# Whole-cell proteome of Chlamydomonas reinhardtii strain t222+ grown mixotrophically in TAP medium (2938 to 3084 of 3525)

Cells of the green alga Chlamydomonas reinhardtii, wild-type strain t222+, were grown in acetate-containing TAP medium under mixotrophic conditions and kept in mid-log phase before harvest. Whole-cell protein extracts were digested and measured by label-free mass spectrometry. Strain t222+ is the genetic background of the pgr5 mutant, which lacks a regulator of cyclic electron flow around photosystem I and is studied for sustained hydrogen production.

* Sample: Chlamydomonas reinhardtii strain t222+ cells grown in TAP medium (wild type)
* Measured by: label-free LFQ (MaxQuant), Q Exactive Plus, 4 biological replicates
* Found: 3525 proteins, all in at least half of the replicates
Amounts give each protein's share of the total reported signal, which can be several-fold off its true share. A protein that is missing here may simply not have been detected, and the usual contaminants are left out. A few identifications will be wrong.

* (1 of 1) K12864 - beta-catenin-like protein 1 (CTNNBL1) (CHLRE_02g093300v5): 7.8 ppm
* (1 of 1) K11840 - ubiquitin carboxyl-terminal hydrolase 9/24 (CHLRE_03g191900v5): 7.7 ppm
* Putative phosphoserine phosphatase___(1 of 2) K01079 - phosphoserine phosphatase (serB, PSPH) (CHLRE_04g217955v5): 7.7 ppm
* Hydroxyproline-rich cell wall glycoprotein___(1 of 5) PTHR16631:SF9 - GLUCAN 1,3-BETA-GLUCOSIDASE (VSP3): 7.7 ppm
* //unknown protein// (CHLRE_01g012300v5): 7.7 ppm
* //unknown protein// (CHLRE_16g672100v5): 7.7 ppm
* (1 of 1) PTHR11139//PTHR11139:SF68 - ATAXIA TELANGIECTASIA MUTATED ATM -RELATED // DNA-DEPENDENT PROTEIN KINASE CATALYTIC SUBUNIT (CHLRE_09g397327v5): 7.7 ppm
* Possible 3-hydroxyacid dehydrogenase___(1 of 6) PTHR22981 - 3-HYDROXYISOBUTYRATE DEHYDROGENASE-RELATED (CHLRE_16g684350v5): 7.7 ppm
* Pherophorin-chlamydomonas homolog 62___(1 of 70) PF12499 - Pherophorin (DUF3707) (PHC62): 7.7 ppm
* //unknown protein// (CHLRE_12g515700v5): 7.7 ppm
* Component of oligomeric golgi complex___(1 of 1) PTHR21506 - COMPONENT OF OLIGOMERIC GOLGI COMPLEX 6 (COG6): 7.7 ppm
* (1 of 3) PF00790 - VHS domain (VHS) (CHLRE_06g302600v5): 7.7 ppm
* (1 of 1) K09140 - pre-rRNA-processing protein TSR3 (TSR3) (CHLRE_17g698950v5): 7.7 ppm
* Cyclophilin___(1 of 1) K12736 - peptidylprolyl isomerase domain and WD repeat-containing protein 1 (CYN71): 7.7 ppm
* //unknown protein// (CHLRE_12g529050v5): 7.6 ppm
* Importin beta___(1 of 1) K18752 - transportin-1 (TNPO1) (TRN1): 7.6 ppm
* (1 of 1) PTHR12756//PTHR12756:SF8 - ATP/GTP-BINDING MOTIF CONTAINING PROTEIN RELATED // SUBFAMILY NOT NAMED (CHLRE_13g565600v5): 7.6 ppm
* ARF-like GTPase___(1 of 1) K07955 - ADP-ribosylation factor-like protein 8 (ARL8) (ARL8): 7.6 ppm
* //unknown protein// (CHLRE_01g049050v5): 7.6 ppm
* Tocopherol O-methyltransferase___(1 of 1) K18534 - MPBQ/MSBQ methyltransferase (K18534) (VTE6): 7.6 ppm
* Rrp42-like exosome component___(1 of 1) K12586 - exosome complex component RRP43 (RRP43, EXOSC8, OIP2) (RRP43): 7.6 ppm
* //unknown protein// (CHLRE_08g358552v5): 7.6 ppm
* Putative peroxisome biogenesis protein___(1 of 1) K13337 - peroxin-19 (PEX19) (PEX19): 7.6 ppm
* RNase Z-like protein___(1 of 1) KOG2121 - Predicted metal-dependent hydrolase (beta-lactamase superfamily) (TRZ4): 7.6 ppm
* Putative fructokinase___(1 of 1) 2.7.1.45 - 2-dehydro-3-deoxygluconokinase / KDG kinase (FRK1): 7.5 ppm
* //unknown protein// (CHLRE_01g028101v5): 7.5 ppm
* Starch Branching Enzyme___(1 of 1) 3.2.1.141 - 4-alpha-D-((1->4)-alpha-D-glucano)trehalose trehalohydrolase / Maltooligosyl trehalose trehalohydrolase (SBE4): 7.5 ppm
* (1 of 3) PTHR12169 - ATPASE N2B (CHLRE_07g315550v5): 7.5 ppm
* DEAD/DEAH box helicase___(1 of 1) K13181 - ATP-dependent RNA helicase DDX27 (HEL44): 7.5 ppm
* (1 of 1) PF07058 - Microtubule-associated protein 70 (MAP70) (CHLRE_14g618150v5): 7.5 ppm
* //unknown protein// (CHLRE_13g581900v5): 7.5 ppm
* //unknown protein// (CHLRE_03g211409v5): 7.4 ppm
* 1-acylglycerophosphocholine O-acyltransferase___(1 of 3) 2.3.1.25 - Plasmalogen synthase (PGA2): 7.4 ppm
* Subunit of the ESCRT-III complex___(1 of 1) K12197 - charged multivesicular body protein 1 (CHMP1, VPS46, DID2) (VPS46): 7.4 ppm
* (1 of 1) K14553 - U3 small nucleolar RNA-associated protein 18 (UTP18) (CHLRE_06g255950v5): 7.4 ppm
* (1 of 5) 2.3.1.43 - Phosphatidylcholine--sterol O-acyltransferase / Phospholipid--cholesterol acyltransferase (CHLRE_02g144005v5): 7.4 ppm
* Deg protease___(1 of 4) PTHR22939:SF83 - PROTEASE DO-LIKE 2, CHLOROPLASTIC (DEG9): 7.4 ppm
* Phosphoprotein phosphatase 2C-related___(1 of 3) PTHR12320//PTHR12320:SF15 - PROTEIN PHOSPHATASE 2C // SUBFAMILY NOT NAMED (CHLRE_07g334750v5): 7.4 ppm
* Axonemal Dynein Heavy Chain 8___(1 of 4) PTHR10676:SF242 - DYNEIN HEAVY CHAIN 3, AXONEMAL (DHC8): 7.4 ppm
* (1 of 1) PTHR10992//PTHR10992:SF752 - ALPHA/BETA HYDROLASE FOLD-CONTAINING PROTEIN // ALPHA/BETA-HYDROLASE-LIKE PROTEIN (CHLRE_16g664350v5): 7.3 ppm
* tRNA (guanine(46)-N(7))-methyltransferase (CHLRE_04g213500v5): 7.3 ppm
* //unknown protein// (CHLRE_10g430000v5): 7.3 ppm
* (1 of 1) PF06658 - Protein of unknown function (DUF1168) (DUF1168) (CHLRE_03g193150v5): 7.3 ppm
* (1 of 2) K13095 - splicing factor 1 (SF1) (CHLRE_09g386731v5): 7.3 ppm
* Histone acetyltransferase___(1 of 1) PTHR23091:SF206 - ACYL-COA N-ACYLTRANSFERASE DOMAIN-CONTAINING PROTEIN (NAT4): 7.2 ppm
* (1 of 1) 3.2.1.143 - Poly(ADP-ribose) glycohydrolase (CHLRE_06g278157v5): 7.2 ppm
* //unknown protein// (CHLRE_02g105650v5): 7.2 ppm
* Non-canonical E2 ubiquitin-conjugating enzyme C-terminal domain-containing protein (CHLRE_06g278154v5): 7.2 ppm
* (1 of 1) 3.5.2.9 - 5-oxoprolinase (ATP-hydrolyzing) / Pyroglutamase (ATP-hydrolyzing) (CHLRE_07g325748v5): 7.2 ppm
* Glutathione S-transferase___(1 of 1) PTHR10250 - MICROSOMAL GLUTATHIONE S-TRANSFERASE (CHLRE_12g559800v5): 7.2 ppm
* //unknown protein// (CHLRE_06g283800v5): 7.2 ppm
* Cytochrome c biogenesis protein CCS1, chloroplastic (CCS1): 7.1 ppm
* (1 of 1) PF14228 - Cell morphogenesis central region (MOR2-PAG1_mid) (CHLRE_17g703750v5): 7.1 ppm
* (1 of 1) PTHR24361//PTHR24361:SF159 - MITOGEN-ACTIVATED KINASE KINASE KINASE // SERINE/THREONINE-PROTEIN KINASE OSR1 (CHLRE_03g164900v5): 7.1 ppm
* organellar tRNA CCA-nucleotidyl transferase, partial___(1 of 3) 2.7.7.72 - CCA tRNA nucleotidyltransferase / tRNA-nucleotidyltransferase (PAP3): 7.1 ppm
* Arogenate/prephenate dehydrogenase___(1 of 1) 1.3.1.78 (AGD1): 7.1 ppm
* Cyclophilin___(1 of 1) K12868 - pre-mRNA-splicing factor SYF2 (SYF2) (CYN19-1): 7.1 ppm
* Plastid lipid associated protein___(1 of 16) PF04755 - PAP_fibrillin (PAP_fibrillin) (PLAP4): 7.1 ppm
* Light-independent protochlorophyllide reductase subunit N (chlN): 7.1 ppm
* (1 of 1) PTHR16127//PTHR16127:SF13 - TAXILIN // PROTEIN T22C1.6 (CHLRE_12g546300v5): 7.1 ppm
* //unknown protein// (CHLRE_04g226800v5): 7.1 ppm
* (1 of 3) PTHR10751//PTHR10751:SF2 - GUANYLATE BINDING PROTEIN // GUANYLATE-BINDING PROTEIN (CHLRE_11g467610v5): 7.1 ppm
* //unknown protein// (CHLRE_12g535350v5): 7.1 ppm
* //unknown protein// (CHLRE_16g683200v5): 7.1 ppm
* Flagellar Associated Protein 7 (FAP7): 7 ppm
* (1 of 2) PTHR10857//PTHR10857:SF0 - COPINE // PROTEIN GEM-4 (CHLRE_03g170150v5): 7 ppm
* Pheophorbide a oxygenase-related protein___(1 of 8) 1.14.12.20 - Pheophorbide a oxygenase / Pheide a oxygenase (CHLRE_06g305650v5): 7 ppm
* (1 of 1) PTHR23322//PTHR23322:SF6 - FAS-ASSOCIATED PROTEIN // UBX DOMAIN-CONTAINING PROTEIN 7 (CHLRE_03g191150v5): 7 ppm
* Riboflavin metabolism-associated deaminase___(1 of 2) 3.5.4.26 - Diaminohydroxyphosphoribosylaminopyrimidine deaminase (RFD1): 7 ppm
* (1 of 1) PTHR12454//PTHR12454:SF11 - TRIMERIC INTRACELLULAR CATION CHANNEL // PROTEIN Y57A10A.10 (CHLRE_17g696350v5): 7 ppm
* //unknown protein// (CHLRE_02g119450v5): 7 ppm
* Putative small nucleolar ribonucleoprotein U3 protein___(1 of 1) K14846 - ribosome production factor 1 (RPF1) (CHLRE_04g218850v5): 7 ppm
* //unknown protein// (CHLRE_02g109200v5): 7 ppm
* Signal peptide peptidase___(1 of 1) K04773 - protease IV (SPP1A): 7 ppm
* //unknown protein// (CHLRE_12g511100v5): 6.9 ppm
* Purine 5-nucleotidase___(1 of 1) PTHR12103:SF21 - IMP-GMP SPECIFIC 5-NUCLEOTIDASE, PUTATIVE-RELATED (CHLRE_10g456900v5): 6.9 ppm
* Flagellar Associated Protein 177 (FAP177): 6.9 ppm
* (1 of 1) PTHR13193//PTHR13193:SF0 - CGI-140 // PROTEIN ASTERIX (CHLRE_12g501800v5): 6.9 ppm
* Mitochondrial substrate carrier protein___(1 of 1) K15121 - solute carrier family 25, member 44 (SLC25A44) (MCP6): 6.9 ppm
* DEAD/DEAH box helicase___(1 of 1) K14778 - ATP-dependent RNA helicase DDX49/DBP8 (HEL64): 6.9 ppm
* (1 of 2) K14567 - U3 small nucleolar RNA-associated protein 14 (UTP14) (CHLRE_11g478966v5): 6.8 ppm
* (1 of 2) PTHR10857//PTHR10857:SF0 - COPINE // PROTEIN GEM-4 (CHLRE_03g170200v5): 6.8 ppm
* Major facilitator superfamily (MFS) profile domain-containing protein (CHLRE_16g663600v5): 6.8 ppm
* (1 of 1) KOG0155 - Transcription factor CA150 (CHLRE_09g393551v5): 6.8 ppm
* (1 of 1) K00167 - 2-oxoisovalerate dehydrogenase E1 component beta subunit (BCKDHB, bkdA2) (CHLRE_06g311050v5): 6.8 ppm
* //unknown protein// (CHLRE_17g699150v5): 6.8 ppm
* Serine decarboxylase___(1 of 1) 4.1.1.22 - Histidine decarboxylase / L-histidine carboxy-lyase (SDC1): 6.8 ppm
* (1 of 1) K12585 - exosome complex exonuclease DIS3/RRP44 (DIS3, RRP44) (CHLRE_14g613850v5): 6.8 ppm
* (1 of 1) K14769 - U3 small nucleolar RNA-associated protein 11 (UTP11) (CHLRE_13g573050v5): 6.8 ppm
* Hydroxyethylthiazole kinase___(1 of 1) 2.7.1.50 - Hydroxyethylthiazole kinase (THI10): 6.8 ppm
* Heat shock transcription factor___(1 of 1) PTHR10015//PTHR10015:SF162 - HEAT SHOCK TRANSCRIPTION FACTOR // HEAT STRESS TRANSCRIPTION FACTOR A-1A-RELATED (HSF1): 6.8 ppm
* Flagellar Associated Protein 165___(1 of 7) PF00582 - Universal stress protein family (Usp) (FAP165): 6.8 ppm
* ARF-like GTPase___(1 of 1) K07942 - ADP-ribosylation factor-like protein 1 (ARL1) (ARL1): 6.8 ppm
* Alcohol dehydrogenase___(1 of 1) PTHR11695:SF285 - L-THREONINE 3-DEHYDROGENASE (ADH9): 6.8 ppm
* //unknown protein// (CHLRE_07g350950v5): 6.8 ppm
* (1 of 1) PF12811 - Bax inhibitor 1 like (BaxI_1) (CHLRE_06g286550v5): 6.8 ppm
* //unknown protein// (CHLRE_09g405950v5): 6.8 ppm
* (1 of 1) PTHR12875:SF0 - GOLGI TO ER TRAFFIC PROTEIN 4 HOMOLOG (CHLRE_06g282950v5): 6.7 ppm
* (1 of 1) K13111 - WD40 repeat-containing protein SMU1 (SMU1) (CHLRE_01g020400v5): 6.7 ppm
* Peptide chain release factor___(1 of 1) KOG2726 - Mitochondrial polypeptide chain release factor (PRF1): 6.7 ppm
* Metallophosphoesterase/metallo-dependent phosphatase___(1 of 1) PTHR10161 - TARTRATE-RESISTANT ACID PHOSPHATASE TYPE 5 (MPA7): 6.7 ppm
* (1 of 1) K15901 - EKC/KEOPS complex subunit CGI121/TPRKB (CGI121, TPRKB) (CHLRE_01g030950v5): 6.7 ppm
* (1 of 1) K13174 - THO complex subunit 5 (THOC5) (CHLRE_17g705550v5): 6.7 ppm
* (1 of 1) PTHR23244//PTHR23244:SF253 - KELCH REPEAT DOMAIN // SUBFAMILY NOT NAMED (CHLRE_03g146447v5): 6.7 ppm
* //unknown protein// (CHLRE_03g148300v5): 6.6 ppm
* (1 of 1) 1.1.1.370 - Scyllo-inositol 2-dehydrogenase (NAD(+)) (CHLRE_01g023300v5): 6.6 ppm
* (1 of 1) K11884 - RNA-binding protein PNO1 (PNO1, DIM2) (CHLRE_12g549700v5): 6.6 ppm
* (1 of 1) K14050 - geranylgeranyl transferase type-2 subunit alpha (CHLRE_07g339350v5): 6.6 ppm
* (1 of 2) PTHR22803 - MANNOSE, PHOSPHOLIPASE, LECTIN RECEPTOR RELATED (CHLRE_03g156200v5): 6.6 ppm
* (1 of 4) KOG0419 - Ubiquitin-protein ligase (CHLRE_10g429000v5): 6.6 ppm
* (1 of 1) PF10309 - Protein of unknown function (DUF2414) (DUF2414) (CHLRE_16g684700v5): 6.6 ppm
* (1 of 1) 2.5.1.59 - Protein geranylgeranyltransferase type I / Type I protein geranyl-geranyltransferase (CHLRE_01g016950v5): 6.6 ppm
* (1 of 3) K11089 - 60 kDa SS-A/Ro ribonucleoprotein (TROVE2, SSA2) (CHLRE_17g725750v5): 6.6 ppm
* Sphingomyelin phosphodiesterase/sphingomylinase___(1 of 2) 3.1.4.12 - Sphingomyelin phosphodiesterase / Neutral sphingomyelinase (SMY2): 6.6 ppm
* Phosphoglycerate mutase family protein___(1 of 1) PTHR23029//PTHR23029:SF49 - PHOSPHOGLYCERATE MUTASE // PHOSPHOHISTIDINE PHOSPHATASE SIXA (PGM18): 6.6 ppm
* C-terminal peptidase 4___(1 of 7) 3.4.21.102 - C-terminal processing peptidase / Tsp protease (TSP4): 6.6 ppm
* (1 of 1) PTHR12111:SF1 - COILED-COIL DOMAIN-CONTAINING PROTEIN 94 (CHLRE_17g741100v5): 6.5 ppm
* dihydropicolinate (DAP) reductase___(1 of 2) 1.17.1.8 - 4-hydroxy-tetrahydrodipicolinate reductase / Dihydrodipicolinate reductase (DPR1): 6.5 ppm
* (1 of 1) PTHR14194//PTHR14194:SF44 - NITROGEN METABOLIC REGULATION PROTEIN NMR-RELATED // SUBFAMILY NOT NAMED (CHLRE_02g095133v5): 6.5 ppm
* (1 of 1) K14768 - U3 small nucleolar RNA-associated protein 7 (UTP7, WDR46) (CHLRE_12g502800v5): 6.5 ppm
* (1 of 2) PF10343 - Potential Queuosine, Q, salvage protein family (Q_salvage) (CHLRE_06g298950v5): 6.5 ppm
* (1 of 1) 4.4.1.14 - 1-aminocyclopropane-1-carboxylate synthase / S-adenosyl-L-methionine methylthioadenosine-lyase (CHLRE_06g306400v5): 6.5 ppm
* (1 of 1) PTHR13087 - NF-KAPPA B ACTIVATING PROTEIN (CHLRE_01g032250v5): 6.5 ppm
* (1 of 2) 3.6.1.19 - Nucleoside-triphosphate diphosphatase / Nucleoside-triphosphate pyrophosphatase (CHLRE_02g095089v5): 6.5 ppm
* Kelch repeat protein (CHLRE_03g192350v5): 6.5 ppm
* (1 of 1) K14557 - U3 small nucleolar RNA-associated protein 6 (UTP6) (CHLRE_10g442000v5): 6.5 ppm
* Uncharacterized protein (CHLRE_13g576200v5): 6.5 ppm
* (1 of 1) K14808 - ATP-dependent RNA helicase DDX54/DBP10 (CHLRE_12g513701v5): 6.4 ppm
* (1 of 1) K10590 - E3 ubiquitin-protein ligase TRIP12 (TRIP12) (CHLRE_07g312900v5): 6.4 ppm
* (1 of 2) PTHR24058:SF23 - SERINE/THREONINE KINASE-RELATED (CHLRE_01g008550v5): 6.4 ppm
* (1 of 1) K14832 - ribosome biogenesis protein MAK21 (MAK21, NOC1, CEBPZ) (CHLRE_10g459600v5): 6.4 ppm
* //unknown protein// (CHLRE_12g522800v5): 6.4 ppm
* Exon Junction Complex component___(1 of 1) PF09405 - CASC3/Barentsz eIF4AIII binding (Btz) (CASC3): 6.4 ppm
* (1 of 1) 3.1.3.57 - Inositol-1,4-bisphosphate 1-phosphatase / Inositol polyphosphate 1-phosphatase (CHLRE_01g030250v5): 6.4 ppm
* Amidase___(1 of 2) 3.5.1.4 - Amidase / Acylase (AMI2): 6.3 ppm
* (1 of 3) PTHR24349//PTHR24349:SF121 - SERINE/THREONINE-PROTEIN KINASE // SUBFAMILY NOT NAMED (CHLRE_03g144484v5): 6.3 ppm
* Agmatine iminohydrolase___(1 of 2) 3.5.3.12 - Agmatine deiminase (AIH2): 6.3 ppm
* (1 of 6) 1.8.4.11 - Peptide-methionine (S)-S-oxide reductase / Peptide methionine sulfoxide reductase (CHLRE_14g609400v5): 6.3 ppm
* Omega-6-fatty acid desaturase, chloroplast isoform___(1 of 1) K10255 - omega-6 fatty acid desaturase (delta-12 desaturase) (FAD6, desA) (FAD6): 6.3 ppm
* (1 of 2) PTHR21368 - 50S RIBOSOMAL PROTEIN L9 (CHLRE_06g307950v5): 6.3 ppm
* (1 of 5) PTHR11614:SF87 - MONOGLYCERIDE LIPASE (CHLRE_10g422850v5): 6.3 ppm
* //unknown protein// (CHLRE_08g360950v5): 6.2 ppm
* Alpha Subunit of the SRP Receptor___(1 of 1) K13431 - signal recognition particle receptor subunit alpha (SRPR) (SRP1): 6.2 ppm
* //unknown protein// (CHLRE_13g584250v5): 6.2 ppm
* (1 of 1) 5.2.1.12 - Zeta-carotene isomerase / 15-cis-zeta-carotene isomerase (CHLRE_19g750247v5): 6.2 ppm
* Flagellar Associated Protein 172 (FAP172): 6.2 ppm
* (1 of 1) K15559 - regulator of Ty1 transposition protein 103 (RTT103) (CHLRE_11g481900v5): 6.2 ppm